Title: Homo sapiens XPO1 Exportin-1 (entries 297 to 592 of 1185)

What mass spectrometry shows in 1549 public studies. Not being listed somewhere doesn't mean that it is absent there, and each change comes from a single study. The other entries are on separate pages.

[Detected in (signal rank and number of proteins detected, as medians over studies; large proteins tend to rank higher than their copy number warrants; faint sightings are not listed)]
OKF6/TERT1 cells [#430 of 4100 (1 study)]
HSB-2 cells [#380 of 3300 (1 study)]
pluripotent stem cells [#500 of 5600 (1 study)]
activated CD4+ T cells [#390 of 3400 (1 study)]
paraganglioma [#390 of 3500 (1 study)]
HFE145 cells [#330 of 2400 (1 study)]
ABC-1 cells [#390 of 3300 (1 study)]
NCI-H292 cells [#300 of 2000 (1 study)]
MAST109 cells [#630 of 8700 (1 study)]
DKFZ-BT40 cells [#510 of 5600 (1 study)]
HPAF-II cells [#420 of 3800 (2 studies, 380 to 460)]
Mast97 cells [#630 of 8700 (1 study)]
skin tumor [#550 of 6500 (1 study)]
bone marrow mesenchymal stem cells [#510 of 5500 (2 studies, 200 to 810)]
induced regulatory T cells [#400 of 3500 (1 study)]
MCF-7 cells [#440 of 4200 (35 studies, middle half 300 to 670)]
A431/CCKBR cells [#410 of 3500 (1 study)]
LNCaP AI cells [#560 of 6700 (1 study)]
NUGC cells [#330 of 2200 (1 study)]
BLM cells [#600 of 7700 (1 study)]
OVCAR-8 cells [#540 of 6000 (3 studies, 520 to 720)]
MV4-11 cells [#560 of 6300 (6 studies, 260 to 950)]
Ramos cells [#470 of 4500 (5 studies, 190 to 610)]
92-1 cells [#380 of 2900 (1 study)]
HFE cells [#290 of 1700 (1 study)]
ARPE-19 cells [#580 of 6600 (2 studies, 320 to 840)]
HFF cells infected with parasites (Toxoplasma gondii with Homo sapiens) [#460 of 4000 (1 study)]
iPSC-derived midbrain progenitor cells [#590 of 6700 (1 study)]
OSU-CLL cells [#210 of 840 (1 study)]
neural stem cell spheroids [#370 of 2600 (1 study)]
HBEC3-KT cells [#490 of 4600 (1 study)]
RD cells (Homo sapiens with Enterovirus A71) [#370 of 2600 (1 study)]
LNCaP cells [#510 of 5000 (8 studies, middle half 310 to 640)]
lymphoma cell lines [#700 of 9100 (1 study)]
iPSC-derived neurons [#600 of 6800 (6 studies, 280 to 1100)]
SCC13 cells [#480 of 4400 (1 study)]
SUIT-2 cells [#350 of 2300 (2 studies, 330 to 380)]
MFM223 and MDA-MB-231 cells [#610 of 6900 (1 study)]
NCI-H838 cells [#410 of 3100 (1 study)]
ECRF24 cells [#420 of 3300 (1 study)]
SW1463 cells [#680 of 8600 (1 study)]
cytotrophoblast progenitor cells [#400 of 2900 (1 study)]
MDA-MB-231 cells [#480 of 4100 (40 studies, middle half 340 to 800)]
Caco-2 cells [#500 of 4500 (7 studies, 190 to 1100)]
RD cells [#660 of 7700 (2 studies, 570 to 740)]
SU.86.86 cells [#660 of 7900 (1 study)]
SH-SY5Y cells [#630 of 7100 (16 studies, middle half 330 to 720)]
IMR-90 cells [#650 of 7500 (1 study)]
Hs 578T cells [#560 of 5600 (2 studies, 280 to 850)]
NCI-H1650 cells [#440 of 3300 (1 study)]
reticulocytes [#260 of 1200 (1 study)]
CD34+ hematopoietic stem/progenitor cells [#630 of 7000 (1 study)]
KARPAS-45 cells [#440 of 3400 (1 study)]
cancer-associated fibroblasts [#620 of 6700 (2 studies, 430 to 810)]
RH36 cells [#500 of 4300 (1 study)]
ACHN cells [#450 of 3400 (1 study)]
patient-derived tumoroids [#620 of 6600 (1 study)]
internal thoracic artery endothelial cells [#420 of 3000 (1 study)]
premotor cortex [#470 of 3700 (1 study)]
Jurkat cells [#580 of 5600 (19 studies, middle half 370 to 790)]
pericytes (Homo sapiens with Human immunodeficiency virus 1 with Severe acute respiratory syndrome coronavirus 2) [#620 of 6500 (1 study)]
LUHMES cells [#530 of 4700 (2 studies, 380 to 680)]
THP-1 cells (Homo sapiens with Mycobacterium marinum) [#430 of 3100 (1 study)]
glioblastoma cells [#550 of 5000 (6 studies, 180 to 1500)]
HMy2.C1R cells [#680 of 7700 (1 study)]
HEK293 Flp-In cells [#720 of 8400 (1 study)]
bone marrow reticulocytes [#330 of 1700 (1 study)]
neural progenitor cells [#600 of 5700 (5 studies, 520 to 760)]
midbrain organoids [#520 of 4400 (2 studies, 490 to 550)]
bronchial epithelial cells (Homo sapiens with Severe acute respiratory syndrome-related coronavirus) [#580 of 5400 (1 study)]
U-87 MG cells [#570 of 5200 (4 studies, 430 to 860)]
NCI-H23 cells [#580 of 5400 (2 studies, 420 to 750)]
T47D cells [#520 of 4300 (8 studies, middle half 280 to 740)]
iPSC-derived cortical neurons [#590 of 5500 (2 studies, 210 to 970)]
NT2 cells [#620 of 6100 (2 studies, 520 to 720)]
H460 cells [#550 of 4800 (2 studies, 290 to 810)]
A549-ACE2 cells (Homo sapiens with Severe acute respiratory syndrome-related coronavirus) [#600 of 5700 (1 study)]
Hs 766T cells [#390 of 2400 (2 studies, 380 to 410)]
LS174T cells [#550 of 4700 (2 studies, 380 to 730)]
U251 cells [#590 of 5400 (3 studies, 200 to 920)]
NCM460 cells [#300 of 1300 (1 study)]
22Rv1 cells [#570 of 5100 (9 studies, middle half 320 to 970)]
MOLM-13 cells [#560 of 4800 (4 studies, 300 to 760)]
melanoma [#700 of 7300 (3 studies, 380 to 1400)]
Capan-2 cells [#400 of 2400 (3 studies, 380 to 500)]
ERα-CALUX cells [#560 of 4700 (1 study)]
blood [#380 of 2200 (2 studies, 140 to 620)]
neural stem cells [#750 of 8400 (2 studies, 600 to 910)]
Tig120 fibroblasts [#480 of 3500 (1 study)]
regulatory T cells [#460 of 3100 (1 study)]
Caki-2 cells [#470 of 3300 (1 study)]
SW480 and SW620 cells [#500 of 3700 (1 study)]
Calu-3 cells [#720 of 7400 (2 studies, 510 to 930)]
HPDE cells [#420 of 2500 (1 study)]
A431 cells [#660 of 6200 (4 studies, 570 to 1200)]
cancer cell lines [#700 of 6900 (2 studies, 140 to 1300)]
C1R cells [#400 of 2200 (1 study)]
hepatic stellate cells [#680 of 6400 (1 study)]
OE33 cells [#580 of 4600 (2 studies, 420 to 730)]
A1847 cells [#570 of 4400 (1 study)]
vertebra bone marrow [#630 of 5400 (1 study)]
BT12 cells [#420 of 2400 (1 study)]
DU145 cells [#680 of 6200 (2 studies, 520 to 840)]
intermediate monocytes [#560 of 4100 (1 study)]
A2780 cells [#680 of 6100 (4 studies, 480 to 1400)]
conventional CD4+ T cells [#480 of 3000 (1 study)]
HSMM-C3 cells [#560 of 4100 (1 study)]
OMM2.5 cells [#510 of 3400 (1 study)]
A375R cells [#660 of 5600 (1 study)]
AC16 cells [#710 of 6500 (2 studies, 680 to 740)]
RPMI-8226 cells [#700 of 6200 (2 studies, 500 to 890)]
mobilized peripheral blood CD34+ cells [#810 of 8300 (1 study)]
endothelial cells [#460 of 2700 (2 studies, 260 to 660)]
143B cells [#600 of 4500 (1 study)]
Huh1 cells [#680 of 5900 (2 studies, 150 to 1200)]
C-33 A cells [#330 of 1400 (1 study)]
pericytes (Homo sapiens with Severe acute respiratory syndrome coronavirus 2) [#720 of 6500 (1 study)]
kidney organoids [#560 of 3800 (2 studies, 430 to 690)]
3D intestinal model [#300 of 1100 (1 study)]
OVCAR-3 cells [#770 of 7300 (3 studies, 730 to 990)]
telencephalic organoids [#700 of 5900 (1 study)]
MKN cells [#430 of 2200 (1 study)]
retina [#580 of 4100 (2 studies, 230 to 930)]
lung tumor [#630 of 4700 (5 studies, 140 to 2400)]
leukemic stem/progenitor cells [#810 of 7800 (1 study)]
Huh7 xenograft tumor (Homo sapiens with Mus musculus) [#600 of 4400 (1 study)]
ovarian carcinoma [#610 of 4400 (1 study)]
EA.hy926 cells [#810 of 7900 (2 studies, 740 to 880)]
CD3+ T cells [#510 of 3100 (1 study)]
AML blasts [#700 of 5800 (2 studies, 390 to 1000)]
HUVEC [#710 of 6000 (7 studies, 240 to 1000)]
umbilical cord blood [#430 of 2200 (1 study)]
red blood cells [#260 of 800 (4 studies, 140 to 340)]
double-positive cells [#700 of 5800 (1 study)]
Hs68 cells [#310 of 1200 (1 study)]
fibroblasts [#700 of 5700 (6 studies, 360 to 1500)]
EGI-1 cells [#700 of 5800 (1 study)]
SK-MEL-239 cells [#630 of 4700 (1 study)]
Caki-1 cells [#440 of 2200 (3 studies, 400 to 640)]
H1688 cells [#430 of 2200 (1 study)]
PC-3 and PC-3M cells [#480 of 2600 (1 study)]
AMO-1 cells [#680 of 5300 (1 study)]
iPSC-derived astrocytes [#780 of 6800 (4 studies, 480 to 2300)]
bronchial epithelial cells (Homo sapiens with Severe acute respiratory syndrome coronavirus 2) [#690 of 5400 (1 study)]
adipose tissue mast cells [#510 of 3000 (1 study)]
Panc-1 cells [#710 of 5600 (8 studies, middle half 380 to 880)]
KM12 cells [#700 of 5500 (2 studies, 590 to 820)]
HCA2 fibroblasts [#420 of 2000 (1 study)]
pancreatic cancer cell lines [#570 of 3500 (1 study)]
hepatic progenitor cells [#560 of 3400 (1 study)]
SK-HEP-1 cells [#580 of 3600 (1 study)]
cultured adipocytes [#740 of 6000 (1 study)]
CFPAC-1 cells [#450 of 2200 (2 studies, 400 to 510)]
teratoma [#570 of 3400 (1 study)]
iPSC-derived cardiomyocytes [#660 of 4600 (8 studies, middle half 570 to 890)]
NIH:OVCAR-3 cells [#680 of 4900 (1 study)]
pancreatic neuroendocrine neoplasm [#820 of 7000 (1 study)]
HT-29 cells [#830 of 7100 (6 studies, 320 to 1500)]
kidney tubulointerstitium [#810 of 6800 (1 study)]
neurons [#750 of 5800 (1 study)]
CHME3 cells [#610 of 3800 (1 study)]
HBLAK cells [#490 of 2400 (1 study)]
NCH82 cells [#510 of 2600 (1 study)]
1411H cells [#460 of 2100 (1 study)]
NUGC-4 cells [#480 of 2300 (1 study)]
peripheral blood mononuclear cells [#780 of 5900 (5 studies, 560 to 1500)]
bronchial epithelial cells [#680 of 4600 (2 studies, 650 to 720)]
colon cancer cells [#790 of 6100 (1 study)]
air-liquid interface bronchial epithelial cultures (Homo sapiens with Rhinovirus C) [#440 of 1900 (1 study)]
hippocampal graft (Homo sapiens with Mus musculus) [#890 of 7600 (1 study)]
H1299 cells [#870 of 7300 (3 studies, 480 to 890)]
BT40 cells [#690 of 4600 (1 study)]
MKN45 cells [#500 of 2400 (1 study)]
limbal epithelial stem cells [#660 of 4100 (1 study)]
craniopharyngioma [#620 of 3600 (1 study)]
HFF-1 cells [#710 of 4700 (4 studies, 380 to 1100)]
aortic endothelial cells [#810 of 6100 (2 studies, 450 to 1200)]
skin mast cells [#560 of 2900 (1 study)]
786-O cells [#450 of 1900 (2 studies, 340 to 560)]
cardiac organoids [#750 of 5200 (2 studies, 620 to 880)]
coronary artery endothelial cells [#650 of 3900 (4 studies, 520 to 2700)]
breast cell lines [#500 of 2300 (1 study)]
LPS141 cells [#850 of 6600 (1 study)]
HepG2 cells [#800 of 5800 (21 studies, middle half 430 to 1000)]
SK-N-SH cells (Homo sapiens with West Nile virus) [#590 of 3200 (1 study)]
oocytes [#460 of 1900 (1 study)]
brain organoids (Homo sapiens with Oropouche virus) [#760 of 5200 (1 study)]
esophageal epithelium [#520 of 2500 (1 study)]
KM12SM cells [#860 of 6700 (1 study)]
pancreatic islets [#720 of 4700 (3 studies, 680 to 870)]
T-ALL cells [#730 of 4800 (2 studies, 490 to 970)]
Merkel cell carcinoma xenograft tumor (Homo sapiens with Mus musculus) [#1100 of 11000 (1 study)]
H292 cells [#430 of 1700 (1 study)]
OE19 cells [#600 of 3200 (1 study)]
bone marrow mesenchymal progenitor cells [#620 of 3500 (1 study)]
OMM2.3 cells [#610 of 3300 (1 study)]
KGN cells [#690 of 4100 (3 studies, 380 to 880)]
blood platelets [#540 of 2600 (4 studies, 220 to 1000)]
brain endothelial cells [#990 of 8500 (1 study)]
iPSC-derived endothelial cells [#880 of 6700 (1 study)]
BPH1 cells [#430 of 1600 (1 study)]
Flp-In T-REx 293 cells [#980 of 8300 (1 study)]
monocytes [#590 of 3000 (3 studies, 460 to 1100)]
jejunal enteroids [#890 of 6700 (1 study)]
NCI-H2030 cells [#820 of 5600 (2 studies, 550 to 1100)]
RPTEC/TERT1 cells [#630 of 3300 (2 studies, 530 to 730)]
AGS cells [#790 of 5300 (3 studies, 680 to 920)]
BEAS-2B cells [#780 of 5100 (2 studies, 730 to 840)]
pancreas [#740 of 4500 (5 studies, 660 to 1300)]
podocytes [#570 of 2700 (2 studies, 370 to 770)]
LGG275 astrocytoma cells [#800 of 5300 (1 study)]
LN-18 cells [#530 of 2300 (1 study)]
MEG-01 cells [#950 of 7300 (2 studies, 770 to 1100)]
HaCaT cells [#560 of 2500 (9 studies, middle half 410 to 640)]
hTERT-BJ-5ta fibroblasts [#540 of 2300 (1 study)]
SK-N-SH cells [#640 of 3300 (1 study)]
mesenchymal stem cells [#770 of 4800 (4 studies, 260 to 1100)]
bone marrow mesenchymal stromal cells [#780 of 4800 (2 studies, 550 to 1000)]
MUTZ-3 cells [#720 of 4200 (1 study)]
mitral valve [#610 of 3000 (1 study)]
SK-N-SH cells (Homo sapiens with Japanese encephalitis virus) [#640 of 3200 (1 study)]
pelvis [#830 of 5400 (1 study)]
pelvis bone marrow [#840 of 5500 (1 study)]
MCF10A cells [#660 of 3400 (11 studies, middle half 420 to 940)]
skin fibroblasts [#720 of 3900 (10 studies, middle half 510 to 1200)]
THP-1 cells [#760 of 4400 (20 studies, middle half 380 to 830)]
KURAMOCHI cells [#820 of 5100 (1 study)]
induced neurons [#880 of 5900 (5 studies, 120 to 1100)]
entorhinal cortex [#800 of 4800 (1 study)]
articular chondrocytes [#980 of 7200 (1 study)]
neuroepithelial stem cells [#660 of 3200 (1 study)]
esophagus [#680 of 3400 (5 studies, 350 to 2000)]
brain microvascular endothelial cells [#810 of 4900 (5 studies, 670 to 1400)]
CD4+ T cells [#840 of 5200 (4 studies, 510 to 1100)]
bone marrow leukemic blasts [#540 of 2200 (1 study)]
T cells [#720 of 3900 (6 studies, 360 to 890)]
differentiated neurons [#660 of 3200 (1 study)]
Huh7 cells (Homo sapiens with Severe acute respiratory syndrome coronavirus 2) [#900 of 5900 (2 studies, 520 to 1300)]
NLF cells [#700 of 3600 (1 study)]
ES-2 cells [#810 of 4800 (1 study)]
myoblasts [#600 of 2700 (2 studies, 340 to 870)]
SK-MEL-2 cells [#950 of 6600 (1 study)]
platelets [#680 of 3300 (6 studies, 380 to 1000)]
thyroid gland [#750 of 4100 (2 studies, 510 to 1000)]
pancreatic tumor [#840 of 5100 (4 studies, 390 to 900)]
BE(2)-C cells [#870 of 5400 (2 studies, 790 to 950)]
SK-OV-3 cells [#780 of 4400 (4 studies, 340 to 2200)]
keratinocytes [#760 of 4100 (6 studies, 270 to 1300)]
umbilical vein endothelial cells [#870 of 5400 (5 studies, 240 to 1600)]
OPM-2 cells [#1100 of 8100 (1 study)]
HMC3 cells [#1100 of 8100 (2 studies, 860 to 1300)]
trophectoderm stem cells [#660 of 3000 (1 study)]
SUP-T1 cells [#620 of 2700 (2 studies, 460 to 790)]
colon [#800 of 4400 (7 studies, 600 to 1500)]
diffuse intrinsic pontine glioma cells [#620 of 2600 (1 study)]
breast tumor [#770 of 4100 (7 studies, 410 to 1400)]
MO3.13 cells [#520 of 1800 (4 studies, 140 to 1100)]
Huh-7 Lunet cells [#630 of 2700 (1 study)]
H226 cells [#680 of 3100 (1 study)]
kidney endothelial cells [#1100 of 8500 (1 study)]
astrocytes (Homo sapiens with Severe acute respiratory syndrome coronavirus 2) [#910 of 5600 (1 study)]
honeycomb cyst airway [#720 of 3500 (1 study)]
cardiac endothelial cells [#1100 of 8400 (1 study)]
white matter [#620 of 2600 (5 studies, 360 to 1400)]
intervertebral disc [#460 of 1400 (1 study)]
MDA-MB-415 cells [#790 of 4000 (1 study)]
skeletal muscle myotubes [#720 of 3400 (2 studies, 500 to 950)]
KM12C cells [#1000 of 6800 (1 study)]
CHLA-266 cells [#650 of 2700 (1 study)]
OVSAHO cells [#880 of 5000 (1 study)]
EBC-1 cells [#880 of 5000 (2 studies, 820 to 940)]
HFF-1 cells (Homo sapiens with Monkeypox virus) [#690 of 3000 (1 study)]
LP-1 cells [#1100 of 8100 (1 study)]
astrocytes (Homo sapiens with Human immunodeficiency virus 1 with Severe acute respiratory syndrome coronavirus 2) [#940 of 5600 (1 study)]
valve interstitial cells [#1100 of 7600 (1 study)]
SEM cells [#1100 of 8100 (1 study)]
frontal lobe [#690 of 3000 (1 study)]
SK-N-BE(2)-C cells [#870 of 4700 (1 study)]
iPSC-derived cardioids [#860 of 4600 (1 study)]
adrenal medulla [#630 of 2400 (1 study)]
AML cells [#970 of 5800 (4 studies, 140 to 1100)]
SiHa cells [#480 of 1400 (1 study)]
pancreatic cancer cells [#1000 of 6300 (3 studies, 250 to 1200)]
hepatocyte-like cells [#730 of 3300 (1 study)]
monocyte-derived mature dendritic cells (Homo sapiens with Human alphaherpesvirus 2) [#800 of 3900 (1 study)]
lung endothelial cells [#1200 of 8500 (1 study)]
2-cell embryo [#1000 of 6100 (1 study)]
CA1 region of hippocampus [#940 of 5300 (1 study)]
BeWo b30 cells [#820 of 4000 (1 study)]
skull bone marrow [#850 of 4300 (1 study)]
liver endothelial cells [#1200 of 8400 (1 study)]
germinal vesicle oocytes [#1000 of 6000 (1 study)]
pancreatic tumor epithelium [#730 of 3200 (1 study)]
tumor [#1000 of 6200 (1 study)]
HCC1937 cells [#830 of 4100 (1 study)]
HMEC-1 cells [#750 of 3300 (1 study)]